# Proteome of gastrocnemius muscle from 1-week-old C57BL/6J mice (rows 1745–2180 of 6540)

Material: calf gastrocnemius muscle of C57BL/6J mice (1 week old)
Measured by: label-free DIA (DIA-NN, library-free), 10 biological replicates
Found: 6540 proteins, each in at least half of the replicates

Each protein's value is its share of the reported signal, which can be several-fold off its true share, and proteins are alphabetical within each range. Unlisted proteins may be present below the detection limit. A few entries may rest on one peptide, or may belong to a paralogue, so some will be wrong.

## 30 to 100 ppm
Gene name	Name
4930447F04Rik	RIKEN cDNA 4930447F04 gene
Abcf1	ATP-binding cassette sub-family F member 1
Acad8	Isobutyryl-CoA dehydrogenase, mitochondrial
Acot9	Acyl-coenzyme A thioesterase 9, mitochondrial
Acp2	Lysosomal acid phosphatase
Acss1	Acetyl-coenzyme A synthetase 2-like, mitochondrial
Actbl2	Beta-actin-like protein 2
Agt	Angiotensinogen
Ak4	Adenylate kinase 4, mitochondrial
Aldh1l1	Cytosolic 10-formyltetrahydrofolate dehydrogenase
Anapc13	Anaphase-promoting complex subunit 13
Ank3	Ankyrin-3
Ap1b1	AP-1 complex subunit beta-1
Ap2a1	AP-2 complex subunit alpha-1
Apex1	DNA repair nuclease/redox regulator APEX1
Apob	Apolipoprotein B-100
Aprt	Adenine phosphoribosyltransferase
Arfgap2	ADP-ribosylation factor GTPase-activating protein 2
Arhgap1	Rho GTPase-activating protein 1
Arhgef7	Rho guanine nucleotide exchange factor 7
As3mt	Arsenite methyltransferase
Atl3	Atlastin-3
Bcl2l13	Bcl-2-like protein 13
Bcl7c	B-cell CLL/lymphoma 7 protein family member C
Bola2	BolA-like protein 2
C3	Complement C3
Cab39	Calcium-binding protein 39
Cacybp	Calcyclin-binding protein
Camk2b	Calcium/calmodulin-dependent protein kinase type II subunit beta
Capn3	Calpain-3
Capza1	F-actin-capping protein subunit alpha-1
Casp3	Caspase-3
Ccdc124	Coiled-coil domain-containing protein 124
Ccdc134	Coiled-coil domain-containing protein 134
Ccdc47	PAT complex subunit CCDC47
Ccdc6	Coiled-coil domain-containing protein 6
Ccdc90b	Coiled-coil domain-containing protein 90B, mitochondrial
Cdipt	CDP-diacylglycerol--inositol 3-phosphatidyltransferase
Celf1	CUGBP Elav-like family member 1
Ces1c	Carboxylesterase 1C
Chchd10	Coiled-coil-helix-coiled-coil-helix domain-containing 10
Cluh	Clustered mitochondria protein homolog
Clybl	Citramalyl-CoA lyase, mitochondrial
Cnp	2',3'-cyclic-nucleotide 3'-phosphodiesterase
Col11a2	Collagen alpha-2(XI) chain
Cops5	COP9 signalosome complex subunit 5
Coro6	Coronin-6
Cp	Ceruloplasmin
Cpne3	Copine-3
Cpsf1	Cleavage and polyadenylation specificity factor subunit 1
Cpt1a	Carnitine O-palmitoyltransferase 1, liver isoform
Creb1	Cyclic AMP-responsive element-binding protein 1
Csde1	Cold shock domain-containing protein E1
Csnk2a1	Casein kinase II subunit alpha
Cstf2	Cleavage stimulation factor subunit 2
Ctbp1	C-terminal-binding protein 1
Cthrc1	Collagen triple helix repeat-containing protein 1
Ctnnb1	Catenin beta-1
Ctsa	Lysosomal protective protein
Cux1	Homeobox protein cut-like 1
Cygb	Cytoglobin
Dab2	Disabled homolog 2
Dcakd	Dephospho-CoA kinase domain-containing protein
Dpm1	Dolichol-phosphate mannosyltransferase subunit 1
Dr1	Protein Dr1
Drap1	Dr1-associated corepressor
Dusp23	Dual specificity protein phosphatase 23
Dync1li2	Cytoplasmic dynein 1 light intermediate chain 2
Dysf	Dysferlin
Eftud2	116 kDa U5 small nuclear ribonucleoprotein component
Eif4g2	Eukaryotic translation initiation factor 4 gamma 2
Eif5b	Eukaryotic translation initiation factor 5B
Eml1	Echinoderm microtubule-associated protein-like 1
Entpd1	Ectonucleoside triphosphate diphosphohydrolase 1
Epb41l3	Band 4.1-like protein 3
Eppk1	Epiplakin
Eps15l1	Epidermal growth factor receptor substrate 15-like 1
Ergic1	Endoplasmic reticulum-Golgi intermediate compartment protein 1
Erlin2	Erlin-2
Fam114a1	Protein Noxp20
Fcgrt	IgG receptor FcRn large subunit p51
Fdx1	Adrenodoxin, mitochondrial
Fetub	Fetuin-B
Fkbp4	Peptidyl-prolyl cis-trans isomerase FKBP4
Fstl1	Follistatin-related protein 1
Fto	Alpha-ketoglutarate-dependent dioxygenase FTO
Fxn	Frataxin, mitochondrial
G3bp2	Ras GTPase-activating protein-binding protein 2
Gaa	Lysosomal alpha-glucosidase
Gar1	H/ACA ribonucleoprotein complex subunit 1
Gfpt1	Glutamine--fructose-6-phosphate aminotransferase [isomerizing] 1
Gfus	GDP-L-fucose synthase
Ggt5	Glutathione hydrolase 5 proenzyme
Gm28269	Predicted gene 28269
Gng2	Guanine nucleotide-binding protein G(I)/G(S)/G(O) subunit gamma-2
Gns	N-acetylglucosamine-6-sulfatase
Golga2	Golgin subfamily A member 2
Gpd1l	Glycerol-3-phosphate dehydrogenase 1-like protein
Gpx4	Phospholipid hydroperoxide glutathione peroxidase GPX4
Gria2	Glutamate receptor 2
Grn	Progranulin
Gtf2i	General transcription factor II-I
Gtse1	G2 and S phase-expressed protein 1
H2-L	H-2 class I histocompatibility antigen, L-D alpha chain
H6pd	GDH/6PGL endoplasmic bifunctional protein
Hagh	Hydroxyacylglutathione hydrolase, mitochondrial
Hcfc1	Host cell factor 1
Hdgfl2	Hepatoma-derived growth factor-related protein 2
Hexb	Beta-hexosaminidase subunit beta
Hopx	Homeodomain-only protein
Hpcal1	Hippocalcin-like protein 1
Hsd17b12	Very-long-chain 3-oxoacyl-CoA reductase
Hsd17b8	(3R)-3-hydroxyacyl-CoA dehydrogenase
Hspa12b	Heat shock 70 kDa protein 12B
Hspa1a	Heat shock 70 kDa protein 1A
Huwe1	E3 ubiquitin-protein ligase HUWE1
Icam2	Intercellular adhesion molecule 2
Ide	Insulin-degrading enzyme
Ier3ip1	Immediate early response 3-interacting protein 1
Igbp1	Immunoglobulin-binding protein 1
Igfbp7	Insulin-like growth factor-binding protein 7
Igkv1-110	Immunoglobulin kappa variable 1-99
Igkv6-15	Immunoglobulin kappa variable 6-15
Ik	Protein Red
Ilf2	Interleukin enhancer-binding factor 2
Impa2	Inositol monophosphatase 2
Ipo4	Importin-4
Isca2	Iron-sulfur cluster assembly 2 homolog, mitochondrial
Isoc1	Isochorismatase domain-containing protein 1
Itgb1bp2	Integrin beta-1-binding protein 2
Itih1	Inter-alpha-trypsin inhibitor heavy chain H1
Itih5	Inter-alpha-trypsin inhibitor heavy chain H5
Jpt1	Jupiter microtubule associated homolog 1
Kdm1a	Lysine-specific histone demethylase 1A
Klc2	Kinesin light chain 2
Klc4	Kinesin light chain 4
Kpna4	Importin subunit alpha-3
Krt76	Keratin, type II cytoskeletal 2 oral
Krt77	Keratin, type II cytoskeletal 1b
Krt8	Keratin, type II cytoskeletal 8
Lamtor2	Ragulator complex protein LAMTOR2
Lemd2	LEM domain-containing protein 2
Lgmn	Legumain
Lnpk	Endoplasmic reticulum junction formation protein lunapark
Lpcat3	Lysophospholipid acyltransferase 5
Lpp	Lipoma-preferred partner homolog
Lrrfip1	Leucine-rich repeat flightless-interacting protein 1
Lsm14a	Protein LSM14 homolog A
Luc7l3	Luc7-like protein 3
Ly6c1	Lymphocyte antigen 6C1
Lypla2	Acyl-protein thioesterase 2
Mag	Myelin-associated glycoprotein
Magoh/Magohb	Protein mago nashi homolog
Malt1	Mucosa-associated lymphoid tissue lymphoma translocation protein 1 homolog
Map1b	Microtubule-associated protein 1B
Map1lc3b	Microtubule-associated protein 1 light chain 3 beta
Map3k20	Mitogen-activated protein kinase kinase kinase 20
Marchf6	E3 ubiquitin-protein ligase MARCHF6
Mcrip1	Mapk-regulated corepressor-interacting protein 1
Memo1	Protein MEMO1
Metap1	Methionine aminopeptidase 1
Mien1	Migration and invasion enhancer 1
Minpp1	Multiple inositol polyphosphate phosphatase 1
Mix23	Protein MIX23
Mob4	MOB-like protein phocein
Mrpl40	Large ribosomal subunit protein mL40
Mrpl41	Large ribosomal subunit protein mL41
Mrps31	Small ribosomal subunit protein mS31
Mtfr1l	Mitochondrial fission regulator 1-like
Mthfd1	C-1-tetrahydrofolate synthase, cytoplasmic
Mtnd5	NADH-ubiquinone oxidoreductase chain 5
Mybbp1a	Myb-binding protein 1A
Myg1	MYG1 exonuclease
Myo15a	Unconventional myosin-XV
Myo18a	Unconventional myosin-XVIIIa
Nat8f1	N-acetyltransferase 8F1
Ncstn	Nicastrin
Ndrg1	Protein NDRG1
Nolc1	Nucleolar and coiled-body phosphoprotein 1
Nrdc	Nardilysin
Nsf	Vesicle-fusing ATPase
Nt5c	5'(3')-deoxyribonucleotidase, cytosolic type
Nudcd2	NudC domain-containing protein 2
Numa1	Nuclear mitotic apparatus protein 1
Nup205	Nucleoporin 205
P4ha2	Prolyl 4-hydroxylase subunit alpha-2
Pakap	PALM2-AKAP2 fusion protein
Palmd	Palmdelphin
Parva	Alpha-parvin
Pcbd1	Pterin-4-alpha-carbinolamine dehydratase
Pcbd2	Pterin-4-alpha-carbinolamine dehydratase 2
Pcca	Propionyl-CoA carboxylase alpha chain, mitochondrial
Pcyox1	Prenylcysteine oxidase 1
Pde6b	Rod cGMP-specific 3',5'-cyclic phosphodiesterase subunit beta
Pecam1	Platelet endothelial cell adhesion molecule
Pin4	Peptidyl-prolyl cis-trans isomerase NIMA-interacting 4
Plbd2	Putative phospholipase B-like 2
Pm20d2	Xaa-Arg dipeptidase
Pmpca	Mitochondrial-processing peptidase subunit alpha
Pnp	Purine nucleoside phosphorylase
Popdc3	Popeye domain-containing protein 3
Ppa2	Inorganic pyrophosphatase 2, mitochondrial
Ppfibp1	Liprin-beta-1
Ppif	Peptidyl-prolyl cis-trans isomerase F, mitochondrial
Ppl	Periplakin
Ppp1r12a	Protein phosphatase 1 regulatory subunit 12A
Ppp1r2	Protein phosphatase inhibitor 2
Ppp6r3	Serine/threonine-protein phosphatase 6 regulatory subunit 3
Prorsd1	Prolyl-tRNA synthetase associated domain-containing protein 1
Prps2	Ribose-phosphate pyrophosphokinase 2
Prr33	Proline-rich protein 33
Psme3	Proteasome activator complex subunit 3
Pspc1	Paraspeckle component 1
Ptgfrn	Prostaglandin F2 receptor negative regulator
Ptgr3	Prostaglandin reductase-3
Pura	Transcriptional activator protein Pur-alpha
Q91V76	Ester hydrolase C11orf54 homolog
QNG1	Queuosine 5'-phosphate N-glycosylase/hydrolase
Rab1b	Ras-related protein Rab-1B
Rab5a	Ras-related protein Rab-5A
Rabif	Guanine nucleotide exchange factor MSS4
Rangap1	Ran GTPase-activating protein 1
Rbfox2	RNA binding protein fox-1 homolog 2
Rbp4	Retinol-binding protein 4
Rcc1	Regulator of chromosome condensation
Rcc2	Protein RCC2
Rexo2	Oligoribonuclease, mitochondrial
Rpl3l	Large ribosomal subunit protein uL3-like
Rprd1b	Regulation of nuclear pre-mRNA domain-containing protein 1B
Sacm1l	Phosphatidylinositol-3-phosphatase SAC1
Sec11a	Signal peptidase complex catalytic subunit SEC11A
Selenbp1	Methanethiol oxidase
Sephs1	Selenide, water dikinase 1
Sephs2	Selenide, water dikinase 2
Serpina1e	Alpha-1-antitrypsin 1-5
Serpina6	Corticosteroid-binding globulin
Sf3b1	Splicing factor 3B subunit 1
Sh3glb2	Endophilin-B2
Shmt1	Serine hydroxymethyltransferase, cytosolic
Slc12a2	Solute carrier family 12 member 2
Smarcc2	SWI/SNF complex subunit SMARCC2
Smarcd1	SWI/SNF-related matrix-associated actin-dependent regulator of chromatin subfamily D member 1
Snrpf	Small nuclear ribonucleoprotein F
Snw1	SNW domain-containing protein 1
Snx6	Sorting nexin-6
Son	Protein SON
Sorbs1	Sorbin and SH3 domain-containing protein 1
Spag7	Sperm-associated antigen 7
Spcs2	Signal peptidase complex subunit 2
Spcs3	Signal peptidase complex subunit 3
Spr	Sepiapterin reductase
Spryd4	SPRY domain-containing protein 4
Srp9	Signal recognition particle 9 kDa protein
Srsf11	Serine and arginine-rich-splicing factor 11
Srsf9	Serine/arginine-rich splicing factor 9
Stx4	Syntaxin-4
Supt6h	Transcription elongation factor SPT6
Swi5	DNA repair protein SWI5 homolog
Synm	Synemin
Taco1	Translational activator of cytochrome c oxidase 1
Tars3	Threonine--tRNA ligase 2, cytoplasmic
Tcerg1	Transcription elongation regulator 1
Thbs3	Thrombospondin-3
Tiam1	Rho guanine nucleotide exchange factor TIAM1
Timm44	Mitochondrial import inner membrane translocase subunit TIM44
Tm9sf2	Transmembrane 9 superfamily member 2
Tmed2	Transmembrane emp24 domain-containing protein 2
Tmem119	Transmembrane protein 119
Tmem43	Transmembrane protein 43
Tmx4	Thioredoxin-related transmembrane protein 4
Tnks1bp1	182 kDa tankyrase-1-binding protein
Tom1l2	TOM1-like protein 2
Tomm7	Mitochondrial import receptor subunit TOM7 homolog
Top1	DNA topoisomerase 1
Tpp1	Tripeptidyl-peptidase 1
Tra2b	Transformer-2 protein homolog beta
Trim56	E3 ubiquitin-protein ligase TRIM56
Tsr2	Pre-rRNA-processing protein TSR2 homolog
Txlna	Alpha-taxilin
U2surp	U2 snRNP-associated SURP motif-containing protein
Ubap2	Ubiquitin-associated protein 2
Ube2a	Ubiquitin-conjugating enzyme E2 A
Ufd1	Ubiquitin recognition factor in ER-associated degradation protein 1
Uggt1	UDP-glucose:glycoprotein glucosyltransferase 1
Upf1	Regulator of nonsense transcripts 1
Uqcr11	Cytochrome b-c1 complex subunit 10
Usp9x	Ubiquitin carboxyl-terminal hydrolase 9X
Vps25	Vacuolar protein-sorting-associated protein 25
Wars1	Tryptophan--tRNA ligase, cytoplasmic
Xirp2	Xin actin-binding repeat-containing protein 2
Xpnpep1	Xaa-Pro aminopeptidase 1
Zcchc8	Zinc finger CCHC domain-containing protein 8
Znf207	BUB3-interacting and GLEBS motif-containing protein ZNF207
Znrd2	Protein ZNRD2

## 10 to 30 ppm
Symbol	Name
Abi1	Abl interactor 1
Abi3bp	ABI family member 3-binding protein
Acaa1a	3-ketoacyl-CoA thiolase A, peroxisomal
Acadsb	Short/branched chain specific acyl-CoA dehydrogenase, mitochondrial
Acan	Aggrecan core protein
Adprhl1	Inactive ADP-ribosyltransferase ARH2
Ago2	Protein argonaute-2
Aimp2	Aminoacyl tRNA synthase complex-interacting multifunctional protein 2
Aip	AH receptor-interacting protein
Akap1	A-kinase anchor protein 1, mitochondrial
Akr7a2	Aflatoxin B1 aldehyde reductase member 2
Alad	Delta-aminolevulinic acid dehydratase
Ank2	Ankyrin-2
Ap1g1	AP-1 complex subunit gamma-1
Apeh	Acylamino-acid-releasing enzyme
Apip	Methylthioribulose-1-phosphate dehydratase
Apoc2	Apolipoprotein C-II
Arglu1	Arginine and glutamate-rich protein 1
Atad3a	ATPase family AAA domain-containing protein 3A
Atp6v1g1	V-type proton ATPase subunit G 1
Bcat2	Branched-chain-amino-acid aminotransferase, mitochondrial
Bnip1	Vesicle transport protein SEC20
Camk1	Calcium/calmodulin-dependent protein kinase type 1
Capg	Macrophage-capping protein
Cbfb	Core-binding factor subunit beta
Ccdc25	Coiled-coil domain-containing protein 25
Cenpw	Centromere protein W
Cfdp1	Craniofacial development protein 1
Cfi	Complement factor I
Chd4	Chromodomain-helicase-DNA-binding protein 4
Chmp2a	Charged multivesicular body protein 2a
Clasp1	CLIP-associating protein 1
Clu	Clusterin
Commd3	COMM domain-containing protein 3
Cops3	COP9 signalosome complex subunit 3
Cops7a	COP9 signalosome complex subunit 7a
Cul4a	Cullin-4A
Dcaf12	DDB1- and CUL4-associated factor 12
Dctn3	Dynactin subunit 3
Dcun1d1	DCN1-like protein 1
Ddx19a	ATP-dependent RNA helicase DDX19A
Derl1	Derlin-1
Dlg1	Disks large homolog 1
Dlgap4	Disks large-associated protein 4
Dnttip1	Deoxynucleotidyltransferase terminal-interacting protein 1
Drg1	Developmentally-regulated GTP-binding protein 1
Eea1	Early endosome antigen 1
Eln	Elastin
Enah	Protein enabled homolog
Farsb	Phenylalanine--tRNA ligase beta subunit
Fasn	Fatty acid synthase
Fbln2	Fibulin-2
Gna11	Guanine nucleotide-binding protein subunit alpha-11
Gsr	Glutathione reductase, mitochondrial
Gsta4	Glutathione S-transferase A4
H2-Ob	Histocompatibility 2, O region beta locus
Hddc2	5'-deoxynucleotidase HDDC2
Hmgn5	High mobility group nucleosome-binding domain-containing protein 5
Hnrnpul1	Heterogeneous nuclear ribonucleoprotein U-like protein 1
Igfbp5	Insulin-like growth factor-binding protein 5
Ighg3	Immunoglobulin heavy constant gamma 3
Impdh2	Inosine-5'-monophosphate dehydrogenase 2
Irgq	Immunity-related GTPase family Q protein
Itga6	Integrin alpha-6
Itgav	Integrin alpha-V
Itpa	Inosine triphosphate pyrophosphatase
Larp1	La-related protein 1
Lars1	Leucine--tRNA ligase, cytoplasmic
Mavs	Mitochondrial antiviral-signaling protein
Mgll	Monoglyceride lipase
Mob1b/Mob1a	MOB kinase activator 1B
Mrps34	Small ribosomal subunit protein mS34
Mtx1	Metaxin-1
Muc5b	Mucin 5, subtype B, tracheobronchial
Myef2	Myelin expression factor 2
Nampt	Nicotinamide phosphoribosyltransferase
Nars2	Asparaginyl-tRNA synthetase
Ncald	Neurocalcin-delta
Nck1	SH2/SH3 adapter protein Nck1
Nek7	Serine/threonine-protein kinase Nek7
Ngp	Neutrophilic granule protein
Nmt1	Glycylpeptide N-tetradecanoyltransferase 1
Nop56	Nucleolar protein 56
Npepl1	Probable aminopeptidase NPEPL1
Obsl1	Obscurin-like protein 1
Osbp	Oxysterol-binding protein 1
Pak1	Serine/threonine-protein kinase PAK 1
Palld	Palladin
Pcnp	PEST proteolytic signal-containing nuclear protein
Pds5b	Sister chromatid cohesion protein PDS5 homolog B
Pgm5	Phosphoglucomutase-like protein 5
Pik3c2g	Phosphatidylinositol 3-kinase C2 domain-containing subunit gamma
Plg	Plasminogen
Popdc2	Popeye domain-containing protein 2
Por	NADPH--cytochrome P450 reductase
Ppih	Peptidyl-prolyl cis-trans isomerase H
Ppme1	Protein phosphatase methylesterase 1
Ppp2r2a	Serine/threonine-protein phosphatase 2A 55 kDa regulatory subunit B alpha isoform
Prdm11	PR domain-containing protein 11
Prpf40a	Pre-mRNA-processing factor 40 homolog A
Prpf8	Pre-mRNA-processing-splicing factor 8
Pxn	Paxillin
Pym1	Partner of Y14 and mago
Rab8a	Ras-related protein Rab-8A
Ranbp3	Ran-binding protein 3
Rap1gds1	Rap1 GTPase-GDP dissociation stimulator 1
Rbms2	RNA-binding motif, single-stranded-interacting protein 2
Rbx1	E3 ubiquitin-protein ligase RBX1
Rheb	GTP-binding protein Rheb
Ruvbl1	RuvB-like 1
Ruvbl2	RuvB-like 2
Snrnp200	U5 small nuclear ribonucleoprotein 200 kDa helicase
Spag9	C-Jun-amino-terminal kinase-interacting protein 4
Speg	Striated muscle-specific serine/threonine-protein kinase
Sra1	Steroid receptor RNA activator 1
Ssrp1	FACT complex subunit SSRP1
Steap3	Metalloreductase STEAP3
Stom	Stomatin
Stoml2	Stomatin-like protein 2, mitochondrial
Svil	Supervillin
Tfeb	Transcription factor EB
Thbd	Thrombomodulin
Thbs4	Thrombospondin-4
Thumpd1	THUMP domain-containing protein 1
Tm9sf4	Transmembrane 9 superfamily member 4
Tmed1	Transmembrane emp24 domain-containing protein 1
Tmed7	Transmembrane p24-trafficking protein 7
Tnpo1	Transportin-1
Tomm34	Mitochondrial import receptor subunit TOM34
Top2b	DNA topoisomerase 2-beta
Tor1aip2	Torsin-1A-interacting protein 2
Tsn	Translin
Ttbk1	Tau-tubulin kinase 1
Tuba8	Tubulin alpha-8 chain
Usp3	Ubiquitin carboxyl-terminal hydrolase 3
Usp47	Ubiquitin carboxyl-terminal hydrolase 47
Vamp8	Vesicle-associated membrane protein 8
Vrk2	Serine/threonine-protein kinase VRK2
Vwa8	von Willebrand factor A domain-containing protein 8
Zc3h15	Zinc finger CCCH domain-containing protein 15
Zmpste24	CAAX prenyl protease 1 homolog
Zranb2	Zinc finger Ran-binding domain-containing protein 2